Protein content of whole adult mouse hearts from wild-type and cardiomyocyte Mtfp1 knockout C57BL/6N mice [1-245 of 4414]

Whole hearts were taken from adult C57BL/6N mice, combining wild-type littermates with mice lacking Mitochondrial Fission Process 1 (MTFP1) in cardiomyocytes, deleted using Myh6-driven Cre. MTFP1 is an inner mitochondrial membrane protein. Despite its name, this study found it dispensable for mitochondrial division. Its loss instead caused proton leak and greater sensitivity to permeability transition pore opening and cell death, contrary to earlier cell-culture reports that MTFP1 loss protects against cell death. Losing it in heart muscle cells causes adult-onset dilated cardiomyopathy that progresses to heart failure, and the knockout hearts here were taken once disease had set in. Proteins were extracted from tissue lysates, digested, fractionated and quantified by label-free mass spectrometry.

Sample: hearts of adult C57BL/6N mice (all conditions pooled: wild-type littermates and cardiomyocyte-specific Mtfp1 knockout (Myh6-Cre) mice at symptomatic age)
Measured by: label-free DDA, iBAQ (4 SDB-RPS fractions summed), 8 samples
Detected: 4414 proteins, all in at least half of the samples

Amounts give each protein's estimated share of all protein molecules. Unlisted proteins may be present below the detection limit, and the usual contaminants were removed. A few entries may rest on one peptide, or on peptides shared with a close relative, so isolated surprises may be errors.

Hba [P01942]: 5.8%; Hbb-b1 [P02088]: 5.4%; Mb [P04247]: 4%; Slc25a4 [P48962]: 2%; Mdh2 [P08249]: 1.9%; Atp5f1b [P56480]: 1.7%; Atp5f1a [Q03265]: 1.7%; Cycs [P62897]: 1.3%; Alb [P07724]: 1.2%; Fabp3 [P11404]: 1.2%; Hbb-bs [A8DUK4]: 1.1%; Myl2 [P51667]: 1.1%; Ndufa4 [Q62425]: 1.1%; Ckmt2 [Q6P8J7]: 1%; Mtco2 [P00405]: 0.99%; Gapdh [P16858]: 0.99%; Aco2 [Q99KI0]: 0.91%; Idh2 [P54071]: 0.84%; Etfa [Q99LC5]: 0.83%; Mdh1 [P14152]: 0.82%; Atp5pd [Q9DCX2]: 0.81%; Acaa2 [Q8BWT1]: 0.79%; Ckm [P07310]: 0.76%; Hadha [Q8BMS1]: 0.74%.
Cox6c [Q9CPQ1]: 0.72%; Atp5po [Q9DB20]: 0.71%; Atp5f1c [Q91VR2]: 0.7%; Etfb [Q9DCW4]: 0.68%; Tpi1 [P17751]: 0.65%; Cs [Q9CZU6]: 0.64%; Actc1 [P68033]: 0.61%; Acadl [P51174]: 0.59%; Uqcrh [P99028]: 0.58%; Atp5mf [P56135]: 0.58%; Atp2a2 [O55143]: 0.58%; Ldhb [P16125]: 0.56%; Uqcrc2 [Q9DB77]: 0.56%; Aldoa [P05064]: 0.54%; Hadh [Q61425]: 0.53%; Cryab [P23927]: 0.53%; Uqcrc1 [Q9CZ13]: 0.52%; Got2 [P05202]: 0.52%; Hadhb [Q99JY0]: 0.51%; Eno3 [P21550]: 0.51%; Cox4i1 [P19783]: 0.46%; Atp5me [Q06185]: 0.45%; Cox5a [P12787]: 0.45%; Atp5pb [Q9CQQ7]: 0.45%.
Csrp3 [P50462]: 0.44%; Acadm [P45952]: 0.43%; Pln [P61014]: 0.43%; Sod2 [P09671]: 0.41%; Hbb-b2 [P02089]: 0.4%; Ak1 [Q9R0Y5]: 0.4%; Slc25a3 [G5E902]: 0.4%; Fabp4 [P04117]: 0.39%; Ndufs6 [P52503]: 0.38%; Idh3a [Q9D6R2]: 0.38%; Atp5f1e [P56382]: 0.38%; Fh [P97807]: 0.37%; Pdhb [Q9D051]: 0.37%; Atp5f1d [Q9D3D9]: 0.37%; Acot13 [Q9CQR4]: 0.35%; Got1 [P05201]: 0.35%; Cox5b [P19536]: 0.35%; Uqcr10 [Q8R1I1]: 0.35%; Gatd3 [Q9D172]: 0.35%; Atp5mg [Q9CPQ8]: 0.34%; S100a1 [P56565]: 0.34%; Uqcrq [Q9CQ69]: 0.32%; Cox6b1 [P56391]: 0.32%; Vdac1 [Q60932]: 0.32%.
Hspe1 [Q64433]: 0.32%; Hspd1 [P63038]: 0.31%; Acat1 [Q8QZT1]: 0.3%; Acadvl [P50544]: 0.3%; Suclg1 [Q9WUM5]: 0.29%; Pdha1 [P35486]: 0.29%; Dld [O08749]: 0.28%; Cyc1 [Q9D0M3]: 0.28%; Sdha [Q8K2B3]: 0.28%; Pgam2 [O70250]: 0.27%; Uqcrb [Q9D855]: 0.27%; Ndufa2 [Q9CQ75]: 0.26%; Ogdh [Q60597]: 0.26%; Etfdh [Q921G7]: 0.26%; Atp5mk [Q78IK2]: 0.25%; Nnt [Q61941]: 0.25%; Eci1 [P42125]: 0.25%; Ndufv2 [Q9D6J6]: 0.25%; Sucla2 [Q9Z2I9]: 0.25%; Uqcrfs1 [Q9CR68]: 0.24%; Atp5mc1/Atp5mc3/Atp5mc2 [Q9CR84]: 0.24%; Ndufs4 [Q9CXZ1]: 0.24%; Prdx5 [P99029]: 0.24%; Prdx2 [Q61171]: 0.24%.
Pkm [P52480]: 0.24%; Ndufb10 [Q9DCS9]: 0.23%; Sdhb [Q9CQA3]: 0.23%; Ndufs1 [Q91VD9]: 0.23%; Casq2 [O09161]: 0.22%; Apoa1 [Q00623]: 0.22%; Ndufa8 [Q9DCJ5]: 0.22%; Ndufa5 [Q9CPP6]: 0.22%; Tubb4b [P68372]: 0.22%; Micos10 [Q7TNS2]: 0.22%; Decr1 [Q9CQ62]: 0.21%; Eef1a2 [P62631]: 0.21%; Ndufa7 [Q9Z1P6]: 0.21%; Dlat [Q8BMF4]: 0.21%; Ndufs3 [Q9DCT2]: 0.21%; Myl3 [P09542]: 0.2%; Acsl1 [P41216]: 0.2%; Pgk1 [P09411]: 0.2%; Ldb3 [Q9JKS4]: 0.2%; Echs1 [Q8BH95]: 0.2%; Ech1 [O35459]: 0.2%; Ndufs5 [Q99LY9]: 0.2%; Ndufa10 [Q99LC3]: 0.19%; Slc25a11 [Q9CR62]: 0.19%.
Vdac2 [Q60930]: 0.19%; Prdx3 [P20108]: 0.18%; Idh3b [Q91VA7]: 0.18%; Serpina1d [Q00897]: 0.18%; Ndufab1 [Q9CR21]: 0.18%; Hspa8 [P63017]: 0.18%; Coq9 [Q8K1Z0]: 0.18%; Pebp1 [P70296]: 0.17%; Immt [E9Q800]: 0.17%; Pygm [Q9WUB3]: 0.17%; mt-Co3/Cerk [P00416]: 0.17%; Hspa9 [P38647]: 0.17%; Cox7a1 [P56392]: 0.16%; Ldha [P06151]: 0.16%; Idh3g [P70404]: 0.16%; Ndufa12 [Q7TMF3]: 0.16%; Tufm [Q8BFR5]: 0.16%; Mtatp8 [P03930]: 0.16%; Hspb6 [Q5EBG6]: 0.16%; Oxct1 [Q9D0K2]: 0.15%; Ndufb3 [Q9CQZ6]: 0.15%; Ndufs8 [Q8K3J1]: 0.15%; Ndufb7 [Q9CR61]: 0.15%; Ndufa13 [Q9ERS2]: 0.15%.
Ndufa9 [Q9DC69]: 0.15%; Ndufa11 [Q9D8B4]: 0.15%; Ivd [Q9JHI5]: 0.15%; Ndufv1 [Q91YT0]: 0.15%; Serpina3k [P07759]: 0.15%; Acads [Q07417]: 0.15%; Ndufa6 [Q9CQZ5]: 0.14%; Hspb1 [P14602]: 0.14%; Ndufb9 [Q9CQJ8]: 0.14%; Srl [Q7TQ48]: 0.14%; Chchd3 [Q9CRB9]: 0.14%; Cisd1 [Q91WS0]: 0.14%; Hsd17b10 [O08756]: 0.14%; Ndufb11 [O09111]: 0.14%; Tuba4a [P68368]: 0.14%; Nipsnap2 [O55126]: 0.14%; Phb1 [P67778]: 0.13%; Tnnc1 [P19123]: 0.13%; Ndufs7 [Q9DC70]: 0.13%; Ndrg2 [Q9QYG0]: 0.13%; Ndufc2 [Q9CQ54]: 0.12%; Dlst [Q9D2G2]: 0.12%; Tnni3 [P48787]: 0.12%; Gstm2 [P15626]: 0.12%.
Hsp90ab1 [P11499]: 0.12%; Akr1b1 [P45376]: 0.12%; Ca2 [P00920]: 0.11%; Reep5 [Q60870]: 0.11%; Crip2 [Q9DCT8]: 0.11%; Cox6a2 [P43023]: 0.11%; Atp5mj [P56379]: 0.11%; Park7 [Q99LX0]: 0.11%; Serpina1c [A0A0R4J0X5]: 0.11%; Prdx1 [P35700]: 0.11%; Ndufa3 [Q9CQ91]: 0.11%; Gpi [P06745]: 0.11%; Mpc1 [P63030]: 0.11%; Phb2 [O35129]: 0.11%; Nme2 [Q01768]: 0.1%; Lgals1 [P16045]: 0.1%; Vdac3 [Q60931]: 0.1%; Hint2 [Q9D0S9]: 0.098%; Rplp2 [P99027]: 0.097%; Ndufb1 [P0DN34]: 0.097%; Cpt1b [Q924X2]: 0.096%; Atp1a1 [Q8VDN2]: 0.095%; Ndufb6 [Q3UIU2]: 0.094%; Ttr [P07309]: 0.094%.
Ndufb5 [Q9CQH3]: 0.094%; Cpt2 [P52825]: 0.094%; Ndufb4 [Q9CQC7]: 0.093%; Pfn1 [P62962]: 0.092%; Mpc2 [Q9D023]: 0.092%; Aldh2 [P47738]: 0.09%; Slc25a5 [P51881]: 0.089%; Crat [P47934]: 0.089%; Ywhae [P62259]: 0.089%; Hint1 [P70349]: 0.086%; Eno1 [P17182]: 0.086%; Acot2 [Q9QYR9]: 0.086%; Aldh6a1 [Q9EQ20]: 0.085%; Ppia [P17742]: 0.085%; Myh6 [Q02566]: 0.081%; Prdx6 [O08709]: 0.08%; Cd36 [Q08857]: 0.079%; Txn [P10639]: 0.079%; Gm20425 [E9Q035]: 0.079%; Bdh1 [Q80XN0]: 0.078%; Ndufs2 [Q91WD5]: 0.078%; Cfl1 [P18760]: 0.077%; Slc25a12 [Q8BH59]: 0.077%; Tpt1 [P63028]: 0.077%.
Micos13 [Q8R404]: 0.076%; Bsg [P18572]: 0.073%; Tnnt2 [P50752]: 0.072%; Ndufb8 [Q9D6J5]: 0.071%; Tpm1 [B7ZNL3]: 0.069%; Ywhag [P61982]: 0.069%; Atp5if1 [O35143]: 0.068%; Gstp1/Gstp2 [P19157]: 0.068%; Fxyd1 [Q9Z239]: 0.068%; Mif [P34884]: 0.067%; Acss1 [Q99NB1]: 0.066%; Ppif [Q99KR7]: 0.066%; Cavin1 [O54724]: 0.066%; Igkc [P01837]: 0.065%; Mybpc3 [E9Q9T8]: 0.064%; Cox7c [P17665]: 0.064%; Mtnd4 [P03911]: 0.064%; Hspa5 [P20029]: 0.063%; Rplp1 [P47955]: 0.061%; Dhrs4 [Q99LB2]: 0.061%; Pgm1 [Q9D0F9]: 0.06%; Bcat2 [O35855]: 0.059%; Gstk1 [Q9DCM2]: 0.058%; Slc25a20 [Q9Z2Z6]: 0.057%.
Serpina1e [Q00898]: 0.057%; Macrod1 [Q922B1]: 0.057%; Calm3/Calm2/Calm1 [P0DP28]: 0.057%; Pfkm [P47857]: 0.056%; Pygb [Q8CI94]: 0.056%.

Hemoglobin chains lead the list, followed by myoglobin, which reflects the blood retained in the heart tissue as well as the oxygen-storing capacity of cardiac muscle. Below them come mitochondrial proteins: the ADP/ATP translocase, ATP synthase subunits, cytochrome c and respiratory-chain subunits, citric acid cycle enzymes and fatty acid β-oxidation enzymes, alongside creatine kinases and cardiac contractile and calcium-handling proteins such as ventricular myosin light chain 2, SERCA2 and phospholamban. Because the material pools healthy hearts with failing knockout hearts, the abundances are a mixture of both states.